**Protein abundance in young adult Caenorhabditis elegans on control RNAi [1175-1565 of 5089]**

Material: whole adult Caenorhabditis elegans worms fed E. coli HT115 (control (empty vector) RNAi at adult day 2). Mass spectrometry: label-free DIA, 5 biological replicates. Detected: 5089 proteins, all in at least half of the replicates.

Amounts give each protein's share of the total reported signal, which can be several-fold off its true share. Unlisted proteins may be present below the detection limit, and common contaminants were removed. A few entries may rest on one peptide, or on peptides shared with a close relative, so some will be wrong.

| gene | name | amount (ppm) | found in |
| --- | --- | --- | --- |
| CELE_F49E2.5 | Nucleolar protein 16 | 120 | 5/5 |
| ent-2 | Equilibrative Nucleoside Transporter | 120 | 5/5 |
| nlp-40 | Neuropeptide-like peptides nlp-40 | 120 | 5/5 |
| snr-2 | Probable small nuclear ribonucleoprotein-associated protein B | 120 | 5/5 |
| CELE_H34C03.2 | Ubiquitin carboxyl-terminal hydrolase | 120 | 5/5 |
| zmp-4 | Zinc MetalloProtease | 120 | 5/5 |
| kin-3 | Casein kinase II subunit alpha | 120 | 5/5 |
| B0513.4 | Transposase | 120 | 5/5 |
| CELE_W03F8.4 | EKC/KEOPS complex subunit TPRKB | 120 | 5/5 |
| CELE_T24H7.2 | Hypoxia up-regulated protein 1 | 120 | 5/5 |
| B0379.1 | Uncharacterized protein | 120 | 5/5 |
| ttr-47 | TransThyretin-Related family domain | 120 | 5/5 |
| C01B4.6 | Aldose 1-epimerase | 120 | 5/5 |
| dpf-4 | Dipeptidyl Peptidase Four (IV) family | 120 | 5/5 |
| elo-6 | Long chain fatty acid elongase 6 | 120 | 5/5 |
| fard-1 | Fatty Acyl-CoA ReDuctase | 120 | 5/5 |
| CELE_Y53G8AR.6 | SAP domain-containing protein | 120 | 5/5 |
| dao-3 | Dauer or Aging adult Overexpression | 120 | 5/5 |
| atln-1 | ATLastiN (Endoplasmic reticulum GTPase) related | 120 | 5/5 |
| C25A1.4 | RRM domain-containing protein | 120 | 5/5 |
| rab-5 | RAB family | 120 | 5/5 |
| sax-7 | Sensory AXon guidance | 120 | 5/5 |
| rpac-40 | RNA Polymerase I/III (A/C) shared subunit | 120 | 5/5 |
| ttr-6 | TransThyretin-Related family domain | 120 | 5/5 |
| unc-116 | Kinesin heavy chain | 120 | 5/5 |
| CELE_W08F4.3 | Sigma non-opioid intracellular receptor 1 | 120 | 5/5 |
| otub-1 | Ubiquitin thioesterase otubain-like | 120 | 5/5 |
| ddx-27 | DEAD boX helicase homolog | 120 | 5/5 |
| mtss-1 | Single-stranded DNA-binding protein, mitochondrial | 120 | 5/5 |
| vha-1 | V-type proton ATPase 16 kDa proteolipid subunit c 1 | 120 | 5/5 |
| hpo-8 | Very-long-chain (3R)-3-hydroxyacyl-CoA dehydratase hpo-8 | 120 | 5/5 |
| CELE_T13A10.2 | RING-type domain-containing protein | 120 | 5/5 |
| wago-4 | Argonaute protein wago-4 | 120 | 5/5 |
| F27D4.4 | Zinc finger CCCH domain-containing protein 15 homolog | 120 | 5/5 |
| vha-4 | V-type proton ATPase 21 kDa proteolipid subunit c'' | 120 | 5/5 |
| yars-1 | Tyrosine--tRNA ligase | 120 | 5/5 |
| CELE_F53F1.2 | NADP-dependent oxidoreductase domain-containing protein | 120 | 5/5 |
| dad-1 | Dolichyl-diphosphooligosaccharide--protein glycosyltransferase subunit dad-1 | 120 | 4/5 |
| bcat-1 | Branched-chain-amino-acid aminotransferase, cytosolic | 120 | 5/5 |
| dpy-23 | AP-2 complex subunit mu | 120 | 5/5 |
| CELE_Y105C5B.5 | DUF4440 domain-containing protein | 120 | 5/5 |
| snr-7 | Probable small nuclear ribonucleoprotein G | 110 | 5/5 |
| CELE_Y7A5A.1 | Delta(24)-sterol reductase | 110 | 5/5 |
| let-716 | rRNA biogenesis protein RRP5 | 110 | 5/5 |
| strl-1 | Steroidogenic acute regulatory-like protein 1 | 110 | 5/5 |
| mpc-2 | Probable mitochondrial pyruvate carrier 2 | 110 | 5/5 |
| mrpl-1 | Mitochondrial Ribosomal Protein, Large | 110 | 5/5 |
| pyr-1 | Multifunctional protein pyr-1 | 110 | 5/5 |
| let-2 | Collagen alpha-2(IV) chain | 110 | 5/5 |
| ttr-18 | TransThyretin-Related family domain | 110 | 5/5 |
| cpz-1 | Cathepsin Z-1 | 110 | 5/5 |
| CELE_ZK6.11 | CUB_2 domain-containing protein | 110 | 5/5 |
| dohh-1 | Deoxyhypusine hydroxylase | 110 | 5/5 |
| arx-4 | Probable actin-related protein 2/3 complex subunit 2 | 110 | 5/5 |
| cysl-2 | Bifunctional L-3-cyanoalanine synthase/cysteine synthase | 110 | 5/5 |
| ppm-2 | Probable protein phosphatase 2C T23F11.1 | 110 | 5/5 |
| cra-1 | N-terminal acetyltransferase B complex subunit NAA25 homolog | 110 | 5/5 |
| iffb-1 | Eukaryotic translation initiation factor eIF5B | 110 | 5/5 |
| CELE_M142.5 | AD domain-containing protein | 110 | 5/5 |
| cnx-1 | Calnexin | 110 | 5/5 |
| pgam-5 | Serine/threonine-protein phosphatase Pgam5, mitochondrial | 110 | 5/5 |
| rpia-1 | Probable-ribose 5-phosphate isomerase | 110 | 5/5 |
| snap-1 | SNAP (Soluble NSF Attachment Protein) homolog | 110 | 5/5 |
| CELE_F44E7.9 | Rab5-interacting protein | 110 | 5/5 |
| sgcb-1 | SarcoGlyCan Beta homolog | 110 | 3/5 |
| dpy-18 | Prolyl 4-hydroxylase subunit alpha-1 | 110 | 5/5 |
| ugt-62 | UDP-glucuronosyltransferase | 110 | 5/5 |
| T28D9.1 | Uncharacterized protein T28D9.1 | 110 | 5/5 |
| CELE_Y55F3AR.2 | Thioredoxin domain-containing protein | 110 | 5/5 |
| let-805 | Myotactin form B | 110 | 5/5 |
| CELE_F08F3.4 | L-threonine 3-dehydrogenase, mitochondrial | 110 | 5/5 |
| lipl-5 | Lipase lipl-5 | 110 | 5/5 |
| skpo-1 | Peroxidase skpo-1 | 110 | 5/5 |
| ccg-1 | Conserved Cysteine/Glycine domain protein | 110 | 5/5 |
| F26H9.5 | Probable phosphoserine aminotransferase | 110 | 5/5 |
| cpt-1 | Carnitine Palmitoyl Transferase | 110 | 5/5 |
| qdpr-1 | Quinoid DihydroPteridine Reductase | 110 | 5/5 |
| mig-6 | Papilin | 110 | 5/5 |
| CELE_F52A8.5 | Glycine cleavage system H protein | 110 | 5/5 |
| cap-2 | F-actin-capping protein subunit beta | 110 | 5/5 |
| manf-1 | Mesencephalic astrocyte-derived neurotrophic factor homolog | 110 | 5/5 |
| rnp-4 | RNA-binding protein rnp-4 | 110 | 5/5 |
| unc-60 | Actin-depolymerizing factor 2, isoform c | 110 | 5/5 |
| hsp-75 | Heat Shock Protein | 110 | 5/5 |
| elo-5 | Long chain fatty acid elongase 5 | 110 | 5/5 |
| ndx-4 | Bis(5'-nucleosyl)-tetraphosphatase [asymmetrical] | 110 | 5/5 |
| dnj-7 | DNaJ domain (Prokaryotic heat shock protein) | 110 | 5/5 |
| icd-2 | Inhibitor of Cell Death | 110 | 5/5 |
| tppp-1 | Tubulin polymerization-promoting protein homolog | 110 | 5/5 |
| pfd-2 | Prefoldin subunit 2 | 110 | 5/5 |
| C34C12.8 | GrpE protein homolog, mitochondrial | 110 | 5/5 |
| CELE_D1022.4 | Dienelactone hydrolase domain-containing protein | 110 | 5/5 |
| CELE_F38A5.2 | TraB domain-containing protein | 110 | 5/5 |
| pinn-1 | Peptidylprolyl isomerase | 110 | 5/5 |
| cyc-1 | CYtochrome C | 110 | 5/5 |
| istr-1 | Increased Sodium Tolerance Related | 110 | 5/5 |
| C49F5.7 | Acyl carrier protein | 110 | 5/5 |
| C42D4.1 | SXP/RAL-2 family protein Ani s 5-like cation-binding domain-containing protein | 110 | 5/5 |
| pab-2 | Polyadenylate-binding protein | 110 | 5/5 |
| acl-1 | Putative 1-acyl-sn-glycerol-3-phosphate acyltransferase acl-1 | 110 | 5/5 |
| mrps-5 | Small ribosomal subunit protein uS5m | 110 | 5/5 |
| hxk-2 | Phosphotransferase | 110 | 5/5 |
| CELE_E04F6.8 | Cuticle protein | 110 | 5/5 |
| har-1 | Hemiasterlin resistant protein 1 | 110 | 5/5 |
| eftu-2 | Elongation Factor TU family | 110 | 5/5 |
| mcm-7 | DNA helicase | 110 | 5/5 |
| CELE_T08G11.1 | Vacuolar protein sorting-associated protein 13 | 110 | 5/5 |
| cdr-4 | CaDmium Responsive | 110 | 5/5 |
| CELE_Y116A8C.27 | ATP synthase mitochondrial F1 complex assembly factor 2 | 110 | 5/5 |
| CELE_Y53H1B.2 | Slit-like 3 protein | 110 | 5/5 |
| arx-2 | Actin-related protein 2 | 110 | 5/5 |
| C02B10.4 | RRM domain-containing protein | 110 | 5/5 |
| CELE_Y60A3A.9 | GOLD domain-containing protein | 110 | 5/5 |
| C06G3.5 | adenosine deaminase | 110 | 5/5 |
| arrd-25 | ARRestin Domain protein | 100 | 5/5 |
| zig-12 | 2 (Zwei) IG domain protein | 100 | 5/5 |
| sds-22 | Protein phosphatase 1 regulatory subunit SDS22 homolog | 100 | 5/5 |
| C29H12.2 | Sugar phosphate transporter domain-containing protein | 100 | 5/5 |
| pept-1 | Peptide transporter family 1 | 100 | 5/5 |
| CELE_Y59A8B.10 | K Homology domain-containing protein | 100 | 5/5 |
| CELE_F18A1.7 | Chondroitin proteoglycan 4 domain-containing protein | 100 | 5/5 |
| C29G2.6 | Uncharacterized protein C29G2.6 | 100 | 5/5 |
| CELE_K02F3.9 | DUF148 domain-containing protein | 100 | 5/5 |
| maoc-1 | MAO-C-like dehydratase domain | 100 | 5/5 |
| nduf-6 | Probable NADH dehydrogenase [ubiquinone] iron-sulfur protein 6, mitochondrial | 100 | 5/5 |
| ima-3 | Importin subunit alpha-3 | 100 | 5/5 |
| him-4 | High Incidence of Males (Increased X chromosome loss) | 100 | 5/5 |
| C24H12.4 | RNA helicase | 100 | 5/5 |
| npp-21 | Nuclear Pore complex Protein | 100 | 5/5 |
| emr-1 | Emerin homolog 1 | 100 | 5/5 |
| npp-16 | Nuclear pore complex protein npp-16 | 100 | 5/5 |
| acdh-9 | Acyl CoA DeHydrogenase | 100 | 5/5 |
| CELE_Y10G11A.1 | 5'-nucleotidase | 100 | 5/5 |
| nra-2 | Nicalin | 100 | 5/5 |
| nrf-5 | Nose resistant to fluoxetine protein 5 | 100 | 5/5 |
| srrt-1 | Serrate RNA effector molecule homolog | 100 | 5/5 |
| lys-2 | Lysozyme-like protein 2 | 100 | 5/5 |
| gst-39 | Glutathione S-Transferase | 100 | 5/5 |
| mrpl-44 | Large ribosomal subunit protein mL44 | 100 | 5/5 |
| ctb-1 | Cytochrome b | 100 | 5/5 |
| B0495.7 | Putative endoplasmic reticulum metallopeptidase 1-A | 100 | 5/5 |
| acs-11 | Fatty Acid CoA Synthetase family | 100 | 5/5 |
| grd-14 | GRounDhog (Hedgehog-like family) | 100 | 5/5 |
| col-76 | COLlagen | 100 | 4/5 |
| tag-225 | Putative metalloproteinase inhibitor tag-225 | 100 | 5/5 |
| asp-3 | Aspartic protease 3 | 100 | 5/5 |
| tomm-70 | Mitochondrial import receptor subunit tomm-70 | 100 | 5/5 |
| CELE_M153.1 | Pyrroline-5-carboxylate reductase | 100 | 5/5 |
| rde-12 | DEAD-box ATP-dependent RNA helicase rde-12 | 100 | 5/5 |
| col-95 | COLlagen | 100 | 5/5 |
| scpl-1 | CTD small phosphatase-like protein 1 | 100 | 5/5 |
| CELE_ZK1055.7 | Protein F37C4.5 | 100 | 5/5 |
| Y47D3A.21 | Density-regulated protein homolog | 100 | 5/5 |
| dif-1 | Protein dif-1 | 100 | 5/5 |
| CELE_F52B5.2 | Protein kinase domain-containing protein | 100 | 5/5 |
| gly-8 | Probable N-acetylgalactosaminyltransferase 8 | 100 | 5/5 |
| hacd-1 | Hydroxy-Acyl-CoA Dehydrogenase | 100 | 5/5 |
| cul-1 | Cullin-1 | 100 | 5/5 |
| ddx-15 | Pre-mRNA-splicing factor ATP-dependent RNA helicase ddx-15 | 100 | 5/5 |
| ife-2 | Eukaryotic translation initiation factor 4E-2 | 100 | 5/5 |
| lonp-1 | Lon protease homolog, mitochondrial | 99 | 5/5 |
| idh-2 | Isocitrate dehydrogenase | 99 | 5/5 |
| lam-2 | Laminin-like protein lam-2 | 99 | 5/5 |
| pat-4 | Integrin-linked protein kinase homolog pat-4 | 99 | 5/5 |
| let-60 | Ras protein let-60 | 99 | 5/5 |
| CELE_T10B5.3 | Small-subunit processome Utp12 domain-containing protein | 99 | 5/5 |
| dcap-1 | mRNA-decapping enzyme 1 | 99 | 5/5 |
| rpn-10 | 26S proteasome non-ATPase regulatory subunit 4 | 99 | 5/5 |
| acdh-11 | Acyl-CoA dehydrogenase family member 11 | 98 | 5/5 |
| CELE_T16G1.6 | CHK kinase-like domain-containing protein | 98 | 5/5 |
| znf-706 | Nx | 98 | 5/5 |
| rmo-1 | Reactive oxygen species modulator 1 | 98 | 5/5 |
| Y54F10BM.1 | PPM-type phosphatase domain-containing protein | 98 | 5/5 |
| cope-1 | Coatomer subunit epsilon | 98 | 5/5 |
| mrps-22 | Mitochondrial Ribosomal Protein, Small | 98 | 5/5 |
| fmo-4 | Dimethylaniline monooxygenase | 98 | 5/5 |
| gst-5 | Probable glutathione S-transferase 5 | 98 | 5/5 |
| pdha-1 | Probable pyruvate dehydrogenase E1 component subunit alpha, mitochondrial | 98 | 5/5 |
| rsp-1 | Probable splicing factor, arginine/serine-rich 1 | 97 | 5/5 |
| acl-2 | Putative 1-acyl-sn-glycerol-3-phosphate acyltransferase acl-2 | 97 | 5/5 |
| CELE_F33H2.6 | Regulator of microtubule dynamics protein 1 | 97 | 5/5 |
| CELE_W04C9.2 | MICOS complex subunit MIC13 | 97 | 5/5 |
| erh-2 | Enhancer of rudimentary homolog 2 | 97 | 5/5 |
| dnj-29 | DNaJ domain (Prokaryotic heat shock protein) | 97 | 5/5 |
| cyn-10 | Peptidyl-prolyl cis-trans isomerase 10 | 97 | 5/5 |
| dnj-19 | DNaJ domain (Prokaryotic heat shock protein) | 97 | 5/5 |
| ncbp-1 | Nuclear cap-binding protein subunit 1 | 97 | 5/5 |
| CELE_W01F3.2 | Uncharacterized protein | 97 | 5/5 |
| nuc-1 | Deoxyribonuclease-2 | 96 | 5/5 |
| dnj-16 | DNaJ domain (Prokaryotic heat shock protein) | 96 | 5/5 |
| cal-5 | CALmodulin related genes | 96 | 5/5 |
| CELE_F32H5.3 | FMRF-Like Peptide | 96 | 5/5 |
| C49H3.3 | UPF0642 protein YBL028C | 96 | 5/5 |
| K02D10.1 | Putative NipSnap protein K02D10.1 | 96 | 5/5 |
| cas-1 | Adenylyl cyclase-associated protein | 96 | 5/5 |
| CELE_ZK858.6 | Transmembrane 9 superfamily member | 96 | 5/5 |
| did-2 | Doa4-Independent Degradation, homologous to yeast Did2 | 96 | 5/5 |
| skr-2 | Skp1-related protein | 96 | 5/5 |
| acs-1 | Fatty Acid CoA Synthetase family | 95 | 5/5 |
| fbp-1 | Fructose-1,6-BiPhosphatase | 95 | 5/5 |
| tni-3 | Troponin I 3 | 95 | 5/5 |
| deps-1 | P-granule-associated protein deps-1 | 95 | 5/5 |
| CELE_Y111B2A.12 | WD_REPEATS_REGION domain-containing protein | 95 | 5/5 |
| CELE_T05H10.1 | Ubiquitin carboxyl-terminal hydrolase | 95 | 5/5 |
| CELE_F52E1.14 | ZP domain-containing protein | 95 | 5/5 |
| unc-18 | Acetylcholine regulator unc-18 | 94 | 5/5 |
| CELE_F26E4.6 | Cytochrome c oxidase polypeptide VIIc | 94 | 5/5 |
| CELE_F36A2.3 | Malate dehydrogenase | 94 | 5/5 |
| tost-1 | Protein tost-1 | 94 | 5/5 |
| sft-4 | Surfeit locus protein 4 homolog | 94 | 5/5 |
| CELE_M57.2 | Geranylgeranyl transferase type-2 subunit alpha | 94 | 5/5 |
| glt-1 | Excitatory amino acid transporter | 94 | 5/5 |
| spcs-2 | Signal peptidase complex subunit 2 | 94 | 5/5 |
| ctl-2 | Peroxisomal catalase 1 | 93 | 5/5 |
| snx-6 | Sorting NeXin | 93 | 5/5 |
| ifd-2 | Intermediate filament protein ifd-2 | 93 | 5/5 |
| scav-3 | SCAVenger receptor (CD36 family) related | 93 | 5/5 |
| sup-36 | SUPpressor | 93 | 5/5 |
| mrps-17 | Small ribosomal subunit protein uS17m | 93 | 5/5 |
| B0205.6 | cysteine desulfurase | 93 | 5/5 |
| ugt-23 | UDP-glucuronosyltransferase | 93 | 5/5 |
| CELE_R186.3 | ADP-ribosylation factor-related protein 1 | 93 | 5/5 |
| CELE_Y54G11A.2 | Coiled-coil domain-containing protein 25 | 92 | 5/5 |
| C23H3.2 | DUF3810 domain-containing protein | 92 | 5/5 |
| rsl-24D1 | Probable ribosome biogenesis protein RLP24 | 92 | 5/5 |
| CELE_F20D6.11 | Rieske domain-containing protein | 92 | 5/5 |
| stl-1 | Stomatin-like protein stl-1 | 92 | 5/5 |
| pid-3 | Protein pid-3 | 92 | 5/5 |
| acs-19 | Acetyl-coenzyme A synthetase | 92 | 5/5 |
| CELE_F56A8.3 | Disease resistance R13L4/SHOC-2-like LRR domain-containing protein | 92 | 5/5 |
| dap-3 | Mammalian cell Death Associated Protein related | 92 | 5/5 |
| rsp-6 | Probable splicing factor, arginine/serine-rich 6 | 92 | 5/5 |
| CELE_K11G9.1 | Carboxylic ester hydrolase | 92 | 4/5 |
| B0416.5 | Uncharacterized protein B0416.5 | 92 | 5/5 |
| CELE_ZK813.3 | FIP (Fungus-Induced Protein) Related | 92 | 5/5 |
| ttr-46 | Transthyretin-like protein 46 | 92 | 5/5 |
| CELE_F38E9.5 | Twinfilin | 92 | 5/5 |
| csq-1 | Calsequestrin | 92 | 5/5 |
| cdc-42 | Cell division control protein 42 homolog | 92 | 5/5 |
| ubc-20 | UBiquitin Conjugating enzyme | 91 | 5/5 |
| tax-6 | Serine/threonine-protein phosphatase 2B catalytic subunit | 91 | 5/5 |
| C44B7.5 | Uncharacterized protein C44B7.5 | 91 | 5/5 |
| eif-2beta | Eukaryotic translation initiation factor 2 subunit 2 | 91 | 5/5 |
| aqp-7 | AQuaPorin or aquaglyceroporin related | 91 | 5/5 |
| R144.12 | Uncharacterized protein R144.12 | 91 | 5/5 |
| mup-4 | Transmembrane matrix receptor MUP-4 | 91 | 5/5 |
| mcm-4 | DNA replication licensing factor mcm-4 | 91 | 5/5 |
| clec-87 | C-type lectin domain-containing protein 87 | 91 | 5/5 |
| C23H5.8 | Reelin domain-containing protein | 91 | 4/5 |
| bag-1 | BAG family molecular chaperone regulator 1 | 90 | 5/5 |
| CELE_Y71G12B.6 | NAD(P)-binding domain-containing protein | 90 | 5/5 |
| eel-1 | Enhancer of EfL-1 mutant phenotype | 90 | 5/5 |
| T24H10.1 | Putative transcription elongation factor S-II | 90 | 5/5 |
| hrde-1 | Argonaute protein hrde-1 | 90 | 5/5 |
| CELE_T03F1.11 | EF-hand domain-containing protein | 90 | 5/5 |
| czw-1 | Centromere/kinetochore protein zw10 homolog | 90 | 5/5 |
| tbc-17 | TBC (Tre-2/Bub2/Cdc16) domain family | 90 | 5/5 |
| CELE_Y51F10.7 | MD-2-related lipid-recognition domain-containing protein | 90 | 5/5 |
| clec-91 | C-type lectin domain-containing protein 91 | 90 | 5/5 |
| paic-1 | Probable multifunctional protein ADE2 | 90 | 5/5 |
| Y54F10AR.1 | Phosphatidylinositol transfer protein N-terminal domain-containing protein | 90 | 5/5 |
| CELE_F42A10.6 | MD-2-related lipid-recognition domain-containing protein | 90 | 5/5 |
| 4D656 | Endoplasmic reticulum transmembrane protein | 90 | 5/5 |
| ZK512.4 | Signal recognition particle 9 kDa protein | 90 | 5/5 |
| tnc-2 | Troponin C, isoform 2 | 90 | 5/5 |
| hecd-1 | HECtD1 ubiquitin ligase homolog | 90 | 5/5 |
| CELE_ZK1307.8 | Glucosidase 2 subunit beta | 90 | 5/5 |
| CELE_T04G9.4 | L-aminoadipate-semialdehyde dehydrogenase-phosphopantetheinyl transferase | 89 | 5/5 |
| hda-1 | Histone deacetylase 1 | 89 | 5/5 |
| CELE_Y82E9BR.18 | Nuclear export mediator factor NEMF | 89 | 5/5 |
| CELE_F21H7.5 | Major sperm protein | 89 | 5/5 |
| teg-4 | Tumorous Enhancer of Glp-1(Gf) | 89 | 5/5 |
| Y71G10AL.1 | RRM domain-containing protein | 89 | 5/5 |
| CELE_Y38E10A.22 | Armadillo-type protein | 89 | 5/5 |
| daf-31 | N-alpha-acetyltransferase daf-31 | 89 | 5/5 |
| mrps-11 | Mitochondrial Ribosomal Protein, Small | 89 | 5/5 |
| CELE_Y69A2AR.28 | PEST proteolytic signal-containing nuclear protein | 89 | 5/5 |
| agl-1 | AGL (Amylo-1,6-GLucosidase, 4-alpha-glucanotransferase) glycogen debranching enzyme | 89 | 5/5 |
| ZK673.2 | Probable adenylate kinase isoenzyme ZK673.2 | 89 | 5/5 |
| ify-1 | Securin-like protein | 89 | 5/5 |
| chil-10 | CHItinase-Like | 89 | 5/5 |
| tbca-1 | TuBulin folding Cofactor A homolog | 88 | 5/5 |
| gcsh-1 | Glycine Cleavage System H protein | 88 | 5/5 |
| aos-1 | SUMO-activating enzyme subunit aos-1 | 88 | 5/5 |
| fntb-1 | FarNesylTransferase, Beta subunit | 88 | 5/5 |
| cyp-25a2 | CYtochrome P450 family | 88 | 5/5 |
| ztf-7 | Zinc finger protein ztf-7 | 88 | 5/5 |
| nhr-129 | Nuclear Hormone Receptor family | 88 | 3/5 |
| ssp-10 | Sperm-specific class P protein 10 | 88 | 5/5 |
| C10C5.3 | Aminoacylase-1 | 88 | 5/5 |
| prg-1 | Piwi-like protein | 88 | 5/5 |
| ccdc-47 | CCDC (Human Coiled Coil Domain Containing) homolog | 88 | 5/5 |
| cyn-1 | Peptidyl-prolyl cis-trans isomerase 1 | 88 | 5/5 |
| sel-9 | Suppressor/enhancer of lin-12 protein 9 | 88 | 5/5 |
| got-2.1 | Aspartate aminotransferase | 88 | 5/5 |
| hrg-7 | Aspartic protease 10 | 88 | 5/5 |
| C05D9.3 | Uncharacterized integrin beta-like protein C05D9.3 | 87 | 5/5 |
| gba-4 | Putative glucosylceramidase 4 | 87 | 5/5 |
| aps-1 | AdaPtin, Small chain (Clathrin associated complex) | 87 | 5/5 |
| kin-10 | Casein kinase II subunit beta | 87 | 5/5 |
| lpd-8 | LiPid Depleted | 87 | 5/5 |
| hsp-16.1 | Heat shock protein Hsp-16.1/Hsp-16.11 | 87 | 5/5 |
| ndub-2 | Probable NADH dehydrogenase [ubiquinone] 1 beta subcomplex subunit 2, mitochondrial | 87 | 5/5 |
| CELE_F01F1.2 | COX assembly mitochondrial protein | 87 | 5/5 |
| CELE_Y55F3BR.6 | SHSP domain-containing protein | 87 | 5/5 |
| C17H12.4 | Carboxylesterase type B domain-containing protein | 86 | 5/5 |
| hsp-16.48 | Heat shock protein Hsp-16.48/Hsp-16.49 | 86 | 5/5 |
| CELE_T07C4.3 | ANK_REP_REGION domain-containing protein | 86 | 5/5 |
| col-19 | Cuticle collagen 19 | 86 | 5/5 |
| dnj-11 | DNaJ domain (Prokaryotic heat shock protein) | 86 | 5/5 |
| apb-1 | AP complex subunit beta | 86 | 5/5 |
| F44E2.8 | Uncharacterized protein F44E2.8 | 86 | 5/5 |
| CELE_T10F2.2 | Mitochondrial ornithine transporter 1 | 86 | 5/5 |
| phy-2 | Prolyl 4-hydroxylase subunit alpha-2 | 86 | 5/5 |
| CELE_R11D1.3 | DUF19 domain-containing protein | 86 | 4/5 |
| CELE_Y71H2AM.13 | Carboxylesterase type B domain-containing protein | 86 | 5/5 |
| C36E6.1 | K Homology domain-containing protein | 86 | 5/5 |
| ubxn-2 | UBX domain-containing protein 2 | 86 | 5/5 |
| uba-5 | Ubiquitin-like modifier-activating enzyme 5 | 86 | 5/5 |
| mcm-6 | DNA replication licensing factor mcm-6 | 86 | 5/5 |
| coq-5 | 2-methoxy-6-polyprenyl-1,4-benzoquinol methylase, mitochondrial | 85 | 5/5 |
| brp-1 | Bypass of Response to Pheromone in yeast | 85 | 5/5 |
| dhs-13 | DeHydrogenases, Short chain | 85 | 5/5 |
| tag-147 | BTB domain-containing protein | 85 | 5/5 |
| ran-3 | Regulator of chromosome condensation | 85 | 5/5 |
| snr-4 | Probable small nuclear ribonucleoprotein Sm D2 | 85 | 5/5 |
| W03F9.1 | Zinc finger protein ZPR1 homolog | 85 | 5/5 |
| col-101 | COLlagen | 85 | 5/5 |
| C11D2.4 | Queuosine 5'-phosphate N-glycosylase/hydrolase | 85 | 5/5 |
| gss-1 | Glutathione synthetase | 85 | 5/5 |
| ttr-59 | TransThyretin-Related family domain | 85 | 5/5 |
| B0024.11 | Putative pseudouridine synthase B0024.11 | 85 | 5/5 |
| nduf-2.2 | NADH Ubiquinone oxidoreductase Fe-S protein | 85 | 5/5 |
| spp-11 | Saposin-like protein 11 | 85 | 5/5 |
| CELE_F35G12.12 | 26S proteasome non-ATPase regulatory subunit 5 | 85 | 5/5 |
| txdc-9 | Thioredoxin domain-containing protein 9 | 85 | 5/5 |
| C29F5.1 | START domain-containing protein | 84 | 5/5 |
| eif-3.F | Eukaryotic translation initiation factor 3 subunit F | 84 | 5/5 |
| npp-20 | Protein SEC13 homolog | 84 | 5/5 |
| CELE_Y16B4A.2 | Carboxypeptidase | 84 | 5/5 |
| ntl-9 | NOT-Like (Yeast CCR4/NOT complex component) | 84 | 5/5 |
| unc-95 | LIM domain-containing protein unc-95 | 84 | 5/5 |
| C16A3.4 | C2H2-type domain-containing protein | 84 | 5/5 |
| arx-5 | Probable actin-related protein 2/3 complex subunit 3 | 84 | 5/5 |
| CELE_T20D4.7 | Thioredoxin domain-containing protein | 84 | 5/5 |
| CELE_F56B3.11 | Mitochondrial import inner membrane translocase subunit Tim21 | 84 | 5/5 |
| csn-1 | COP9 signalosome complex subunit 1 | 84 | 5/5 |
| C01B10.11 | DUF7596 domain-containing protein | 84 | 5/5 |
| attf-2 | AT hook Transcription Factor family | 84 | 5/5 |
| CELE_K02D7.1 | Purine nucleoside phosphorylase | 84 | 5/5 |
| CELE_F11A10.7 | RRM domain-containing protein | 84 | 5/5 |
| nkat-3 | Nematode Kynurenine AminoTransferase | 83 | 5/5 |
| tyms-1 | Thymidylate synthase | 83 | 5/5 |
| dli-1 | Dynein Light Intermediate chain | 83 | 5/5 |
| uaf-1 | Splicing factor U2AF 65 kDa subunit | 82 | 5/5 |
| mrpl-16 | Mitochondrial Ribosomal Protein, Large | 82 | 5/5 |
| nas-11 | Zinc metalloproteinase nas-11 | 82 | 5/5 |
| CELE_R11.1 | Mitochondrial 2-oxodicarboxylate carrier | 82 | 5/5 |
| K05C4.2 | Protein jagunal homolog | 82 | 5/5 |
| spl-1 | Sphingosine-1-phosphate lyase | 82 | 5/5 |
| fahd-1 | Oxaloacetate tautomerase fahd-1, mitochondrial | 82 | 5/5 |
| R12E2.11 | Orotate phosphoribosyltransferase | 82 | 5/5 |
| sec-24.2 | Yeast SEC homolog | 82 | 5/5 |
| CELE_D1054.8 | DeHydrogenases, Short chain | 82 | 5/5 |
| spds-1 | SPermiDine Synthase | 81 | 5/5 |
| ran-2 | Ran GTPase-activating protein 2 | 81 | 5/5 |
| ZK512.7 | Uncharacterized protein ZK512.7 | 81 | 5/5 |
| pat-6 | Paralyzed arrest at two-fold protein 6 | 81 | 5/5 |
| R151.8A | R151.8A protein | 81 | 5/5 |
| emc-5 | EMC Endoplasmic Membrane protein Complex (Yeast EMC) homolog | 81 | 5/5 |
| apy-1 | Apyrase apy-1 | 81 | 5/5 |
| CELE_F13H10.8 | Small subunit of serine palmitoyltransferase | 81 | 5/5 |
| txl-1 | ThioredoXin-Like | 81 | 5/5 |
| CELE_Y94H6A.10 | Ulp1 protease family, C-terminal catalytic domain containing protein | 81 | 5/5 |
| unc-132 | NadR/Ttd14 AAA domain-containing protein | 81 | 5/5 |
| alh-10 | ALdehyde deHydrogenase | 81 | 5/5 |
| fat-4 | Delta(5) fatty acid desaturase fat-4 | 81 | 5/5 |
| mrps-18C | Large ribosomal subunit protein uL3m | 81 | 5/5 |
| tag-151 | Pre-rRNA-processing protein TSR1 homolog | 81 | 5/5 |
| mup-2 | Troponin T | 81 | 5/5 |
| rme-2 | Receptor Mediated Endocytosis | 81 | 5/5 |
| CELE_F17A9.4 | NADH:flavin oxidoreductase/NADH oxidase N-terminal domain-containing protein | 80 | 5/5 |
| mrps-35 | Mitochondrial Ribosomal Protein, Small | 80 | 5/5 |
| mca-2 | Calcium-transporting ATPase | 80 | 5/5 |
| byn-1 | Uncharacterized protein byn-1 | 80 | 5/5 |
| CELE_F13G3.10 | Nascent polypeptide-associated complex subunit alpha-like UBA domain-containing protein | 80 | 5/5 |
| CELE_F11G11.5 | Membrane protein BRI3 | 80 | 5/5 |
| mrps-28 | Mitochondrial Ribosomal Protein, Small | 80 | 5/5 |
| rod-1 | Kinetochore-associated protein rod-1 | 80 | 5/5 |
| mek-2 | Dual specificity mitogen-activated protein kinase kinase mek-2 | 80 | 5/5 |
| cdk-1 | Cyclin-dependent kinase 1 | 80 | 5/5 |